## Fosl1 Fos-related antigen 1, Mus musculus

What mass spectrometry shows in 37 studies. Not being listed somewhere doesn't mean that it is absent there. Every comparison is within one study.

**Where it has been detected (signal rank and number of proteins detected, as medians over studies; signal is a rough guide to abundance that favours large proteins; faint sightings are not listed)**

- small cell lung cancer cells	rank 1500 of 5700 (1 study)
- E0771 cells	rank 2400 of 6000 (1 study)
- pancreatic cancer cells	rank 2700 of 7100 (1 study)
- immortalized bone marrow-derived macrophages	rank 2300 of 5100 (1 study)
- primary myoblasts	rank 2300 of 5000 (2 studies, 1900 to 2700)
- kidney medullary cells	rank 2200 of 4200 (1 study)
- embryonic fibroblasts	rank 2800 of 6400 (7 studies, 2000 to 5500)
- lung adenocarcinoma cells	rank 2800 of 5500 (1 study)
- ML-1 cells	rank 3300 of 7000 (1 study)
- colon epithelial cells	rank 2800 of 4700 (1 study)
- lung fibroblasts	rank 3500 of 7100 (1 study)
- muscle stem cells	rank 3500 of 6900 (1 study)
- T-cell blasts	rank 2800 of 4100 (1 study)
- CD8+ T cells	rank 4600 of 7700 (1 study)
- Hepa 1-6 cells	rank 5100 of 7800 (1 study)

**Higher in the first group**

- CD3/CD28 activation for 24 h vs non-stimulated, empty vector, in primary CD4+ T cells from mice transduced with an empty vector: quantified only in Control 24 h (n=4)
- CD3/CD28 activation for 48 h vs non-stimulated, empty vector, in primary CD4+ T cells from mice transduced with an empty vector: quantified only in Control 48 h (n=4)
- CD3/CD28 stimulation for 48 h vs not stimulated, Foxk1 knockout, in CD8+ T cells from wild-type mice: quantified only in KO 48 h (n=4)
- Lonp1 siRNA knockdown (48 h) vs non-targeting siRNA, in immortalized mouse embryonic fibroblasts: 1.7-fold (n=3)
- 6-AN/Cys@ZIF-8 (24 h) vs untreated, in mouse Hepa1-6 hepatoma cells: 2.3-fold (n=4)
- Kras G12D induction (doxycycline 24 h) vs uninduced, in mouse iKras pancreatic ductal adenocarcinoma cells: 6.7-fold (n=2)
- low arginine vs normal arginine medium, both with DMSO, in mouse MBEC4 brain microvascular endothelial cells: 2.5-fold (n=3)
- low arginine vs normal arginine medium, both with GCN2iB, in mouse MBEC4 brain microvascular endothelial cells: 2.2-fold (n=3)
- GCN2iB vs DMSO, in normal arginine medium, in mouse MBEC4 brain microvascular endothelial cells: 1.9-fold (n=3)
- GCN2iB vs DMSO, in low arginine medium, in mouse MBEC4 brain microvascular endothelial cells: 1.6-fold (n=3)
- osmotic stress (sucrose 450 mosm/L, 24 h) vs control medium, both mock transfected, in mouse embryonic fibroblast (MEF) cells: 3.7-fold (n=5)
- osmotic stress (sucrose 450 mosm/L, 24 h) vs control medium, both Bpgm knockdown, in mouse embryonic fibroblast (MEF) cells: 4.7-fold (n=5)
- Erk1 R84H vs wild-type Erk1, day 1, in NIH3T3 mouse fibroblast stable clones expressing human Erk1: 2.5-fold (n=3)
- cerulein-induced acute pancreatitis vs sham, in pancreas of mice: quantified only in AP (n=6)
- siRNA knockdown vs negative control siRNA, in cultured NG2-positive pericytes from mouse skin: 3.2-fold (n=3)
- 24 h 2D culture of primary hepatocytes vs whole liver, in primary hepatocytes isolated from liver of adult male C57BL/6NTac mice and 2D-cultured vs liver of adult male C57BL/6NTac mice: quantified only in Cultured 24 h (n=8)
- IFN-γ and LPS (24 h) vs untreated, in mouse RAW264.7 macrophage cell line: 4.2-fold (n=3, technical repeats)
- Psmb7 knockout vs ROSA control knockout, untreated, in RAW264.7-Dox-Cas9 mouse macrophage cells with Cas9 induced by doxycycline: 2.2-fold (n=3)
- LPS vs untreated, in ROSA control knockout cells, in RAW264.7-Dox-Cas9 mouse macrophage cells with Cas9 induced by doxycycline: 3.8-fold (n=3)

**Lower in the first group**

- day 3 vs day 0 of reprogramming, wild-type, in mouse embryonic fibroblasts and early iPSC colonies during reprogramming with Yamanaka factors: 2.1-fold (n=3)
- day 3 vs day 0 of reprogramming, CYLD-deficient, in mouse embryonic fibroblasts and early iPSC colonies during reprogramming with Yamanaka factors: 2.2-fold (n=3)
- Clpp knockout vs control, both with non-targeting siRNA, in immortalized mouse embryonic fibroblasts: quantified only in control (n=3)
- 450 mOsm/l medium vs 350 mOsm/l control, both at 37 °C, in quiescent primary lung fibroblasts from mice, grown to confluence in culture: 1.4-fold (n=2)
- day 3 vs day 1 after plating, Erk1 R84H, in NIH3T3 mouse fibroblast stable clones expressing human Erk1: 2.7-fold (n=3)
- ERK inhibitor (24 h) vs DMSO, in primary myoblasts isolated from mouse gastrocnemius muscle and expanded in culture: quantified only in DMSO control (n=3)

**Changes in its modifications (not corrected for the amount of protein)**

- S101 phosphorylation (P48755): Fgfr2 lacking exon 18 overexpression vs GFP, in mouse NMuMG mammary epithelial cells stably expressing the indicated construct: quantified only in Fgfr2-dE18 (n=4)
- S16 phosphorylation (P48755): chronic insulin vs untreated, both insulin-stimulated, in mouse 3T3-L1 adipocytes differentiated in culture: 8.8-fold higher (n=4)
- S16 phosphorylation (P48755): TNF vs untreated, both insulin-stimulated, in mouse 3T3-L1 adipocytes differentiated in culture: 13-fold higher (n=4)
- S16 phosphorylation (P48755): 450 mOsm/l medium vs 350 mOsm/l control, both at 37 °C, in quiescent primary lung fibroblasts from mice, grown to confluence in culture: 1.6-fold lower (n=2)
- S16 phosphorylation (P48755): Fgfr2 lacking exon 18 overexpression vs GFP, in mouse NMuMG mammary epithelial cells stably expressing the indicated construct: 3.4-fold higher (n=4)
- S16 phosphorylation (P48755): Fgfr2 lacking exon 18 vs full-length Fgfr2, in mouse NMuMG mammary epithelial cells stably expressing the indicated construct: 2.1-fold higher (n=4)
- S16 phosphorylation (P48755): Fgfr2 lacking exon 18 fused to Bicc1 vs full-length Fgfr2 fused to Bicc1, in mouse NMuMG mammary epithelial cells stably expressing the indicated construct: 1.9-fold higher (n=3)
- S193 phosphorylation (P48755): chronic insulin vs untreated, both insulin-stimulated, in mouse 3T3-L1 adipocytes differentiated in culture: 14-fold higher (n=4)
- S193 phosphorylation (P48755): TNF vs untreated, both insulin-stimulated, in mouse 3T3-L1 adipocytes differentiated in culture: 12-fold higher (n=4)
- S193 phosphorylation (P48755): 450 mOsm/l medium vs 350 mOsm/l control, both at 37 °C, in quiescent primary lung fibroblasts from mice, grown to confluence in culture: 1.5-fold lower (n=2)
- S267 phosphorylation (P48755): etoposide (0.5 µM, 4 h) vs untreated, in mouse embryonic stem cells grown in SILAC medium: 7.4-fold higher (n=2)
- S267 phosphorylation (P48755): Fgfr2 lacking exon 18 vs full-length Fgfr2, in mouse NMuMG mammary epithelial cells stably expressing the indicated construct: 2.8-fold higher (n=4)
- S267 phosphorylation (P48755): Fgfr2 lacking exon 18 fused to Bicc1 vs full-length Fgfr2 fused to Bicc1, in mouse NMuMG mammary epithelial cells stably expressing the indicated construct: 1.7-fold higher (n=3)
- S74 phosphorylation (P48755): TNF vs untreated, both unstimulated, in mouse 3T3-L1 adipocytes differentiated in culture: 4.4-fold higher (n=4)
- S74 phosphorylation (P48755): day 3 vs day 1 after plating, Erk1 R84H, in mouse NIH3T3 cell clones stably expressing human Erk1: 2.9-fold lower (n=3)
- S74 phosphorylation (P48755): day 3 vs day 1 after plating, Erk1 R84S, in mouse NIH3T3 cell clones stably expressing human Erk1: 2.4-fold lower (n=3)